Equus caballus CASP6 (Caspase-6)

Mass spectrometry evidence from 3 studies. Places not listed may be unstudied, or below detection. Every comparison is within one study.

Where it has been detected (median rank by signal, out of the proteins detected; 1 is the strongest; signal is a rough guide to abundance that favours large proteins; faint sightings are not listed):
• endometrium	#1100 of 2000 (1 study)
• right atrium	#1700 of 3000 (1 study)
• left atrium	#2000 of 3100 (1 study)
• myofibroblasts	#2200 of 3200 (1 study)